## PC 14:0_19:0

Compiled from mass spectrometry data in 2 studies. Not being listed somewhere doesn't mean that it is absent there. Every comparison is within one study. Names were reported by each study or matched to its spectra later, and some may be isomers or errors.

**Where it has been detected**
liver (Mus musculus)  1 study
blood plasma (Mus musculus)  1 study

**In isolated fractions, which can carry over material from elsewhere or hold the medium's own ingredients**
skeletal muscle, mitochondria (Mus musculus)  1 study